**Indole-3-pyruvic acid**

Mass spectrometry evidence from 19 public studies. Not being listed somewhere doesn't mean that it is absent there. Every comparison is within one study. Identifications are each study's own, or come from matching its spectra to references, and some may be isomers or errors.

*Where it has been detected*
blood plasma (Homo sapiens)	3 studies
blood serum (Mus musculus)	3 studies
feces (Homo sapiens)	2 studies
kidney (Mus musculus)	2 studies
liver (Mus musculus)	2 studies
feces (Mus musculus)	2 studies
urine (Homo sapiens)	1 study
blood serum (Homo sapiens)	1 study
clear cell renal cell carcinoma (Homo sapiens)	1 study
kidney (Homo sapiens)	1 study
heart (Mus musculus)	1 study
lung (Mus musculus)	1 study
small intestine (Mus musculus)	1 study
feces (Mus musculus with Limosilactobacillus reuteri)	1 study
blood plasma (Mus musculus)	1 study
adult female worms (Schistosoma mansoni)	1 study

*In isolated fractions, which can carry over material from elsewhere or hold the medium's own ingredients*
heart interstitial fluid, interstitial fluid (Mus musculus)	1 study
kidney interstitial fluid, interstitial fluid (Mus musculus)	1 study
lung interstitial fluid, interstitial fluid (Mus musculus)	1 study
reactor water, culture medium (microbial community)	1 study

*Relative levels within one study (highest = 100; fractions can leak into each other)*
Mus musculus: kidney interstitial fluid interstitial fluid 100, lung interstitial fluid interstitial fluid 16, heart interstitial fluid interstitial fluid 7, liver interstitial fluid interstitial fluid 2

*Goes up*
metronidazole vs untreated, in serum of C57BL/6J mice bearing orthotopic PDAC tumors: 1.8× (n=5)
12 days vs 0 days after inoculation, in spent medium from axenic Phaeodactylum tricornutum cultures: 280× (n=4)

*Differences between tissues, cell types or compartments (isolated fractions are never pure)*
lung vs heart, in Mus musculus: 2.4× higher (n=7)